# TGM3 (Protein-glutamine gamma-glutamyltransferase E), Homo sapiens

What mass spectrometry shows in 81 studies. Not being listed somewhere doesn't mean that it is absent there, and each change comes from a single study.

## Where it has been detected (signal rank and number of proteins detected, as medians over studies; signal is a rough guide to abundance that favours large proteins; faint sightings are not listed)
sweat — no. 18 of 920 (2 studies, 16 to 20)
skin epidermis — no. 11 of 240 (1 study)
esophageal epithelium — no. 36 of 2500 (1 study)
stratum corneum — no. 38 of 1800 (2 studies, 9 to 67)
esophagus — no. 53 of 2800 (6 studies, 13 to 480)
saliva (microbial community with Homo sapiens) — no. 37 of 1100 (1 study)
buccal epithelial cells — no. 24 of 440 (1 study)
hair shaft — no. 29 of 440 (3 studies, 22 to 54)
epidermis — no. 66 of 1000 (5 studies, 16 to 410)
gingiva — no. 83 of 1400 (1 study)
vagina (microbial community with Homo sapiens) — no. 57 of 520 (1 study)
fingerprint skin — no. 19 of 57 (1 study)
upper respiratory tract swabs (Homo sapiens with Severe acute respiratory syndrome coronavirus 2) — no. 100 of 1200 (1 study)
saliva — no. 70 of 520 (17 studies, middle half 36 to 130)
gingival crevicular fluid (Homo sapiens with microbial community) — no. 240 of 2500 (1 study)
dental plaque (microbial community with Homo sapiens) — no. 250 of 2500 (1 study)
gingival crevicular fluid — no. 150 of 880 (1 study)
sputum — no. 200 of 1400 (4 studies, 51 to 520)
dental calculus (microbial community with Homo sapiens) — no. 54 of 78 (1 study)
skin dermal-epidermal junction — no. 230 of 920 (1 study)
skin — no. 370 of 1900 (14 studies, middle half 210 to 560)
wound fluid — no. 280 of 750 (1 study)
cervix — no. 220 of 460 (1 study)
head and neck squamous cell carcinoma tumor — no. 1300 of 9200 (1 study)
oral squamous cell carcinoma — no. 1000 of 4600 (1 study)
municipal wastewater influent (microbial community with Homo sapiens) — no. 1600 of 9000 (1 study)
dermal interstitial fluid — no. 610 of 1300 (1 study)
tonsil — no. 1000 of 3600 (2 studies, 590 to 1500)
tumor interstitial fluid — no. 880 of 2200 (1 study)
melanoma — no. 1600 of 6100 (2 studies, 1000 to 2200)
ocular surface — no. 890 of 1600 (1 study)
epidermis of skin equivalent — no. 1600 of 3700 (1 study)
skin tumor — no. 3700 of 6500 (1 study)

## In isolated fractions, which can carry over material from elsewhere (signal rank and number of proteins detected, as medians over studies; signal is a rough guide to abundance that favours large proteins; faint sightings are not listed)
salivary pellicle, pellicle — no. 2 of 450 (1 study)
salivary pellicle, 3-min pellicle — no. 4 of 350 (1 study)
saliva, extracellular vesicles — no. 51 of 900 (2 studies, 35 to 67)
skin, amyloid fibril extract — no. 99 of 1900 (1 study)
skin, cellular extract — no. 230 of 1500 (1 study)
skin, soluble ECM extract — no. 160 of 700 (1 study)

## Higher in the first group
skin biopsies of human volunteers and psoriasis patients; psoriatic lesional skin vs healthy skin: 13-fold (n=5)
skin biopsies of human volunteers and psoriasis patients; lesional vs normally looking skin of psoriasis patients: 3.2-fold (n=5)
skin tape strips from adults with moderate-to-severe atopic dermatitis, abrocitinib arm; abrocitinib 4 weeks vs before treatment, lesional skin: 2.9-fold (n=11)

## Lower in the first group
esophageal biopsies from people; active eosinophilic esophagitis vs controls without active disease: 12-fold (n=15)
esophageal biopsies from humans; Barrett's esophagus vs normal esophagus: 5.8-fold (n=5)
esophageal epithelial biopsies from adults; eosinophilic esophagitis vs healthy control: 4.2-fold (n=10)
stimulated whole saliva pooled from healthy adult volunteers; 0.22 um filtration vs non-processed: 26-fold (n=3)
stimulated whole saliva pooled from healthy adult volunteers; 0.45 um filtration vs non-processed: 13-fold (n=3)
stimulated whole saliva pooled from healthy adult volunteers; pasteurization (65 C, 30 min) vs non-processed: 9.3-fold (n=3)
full-thickness skin biopsies from leg wounds of healthy older adults; 2 days after wounding vs 1 day after wounding: 1.6-fold (n=14)
full-thickness skin biopsies from leg wounds of healthy older adults; 7 days after wounding vs 1 day after wounding: 1.9-fold (n=14)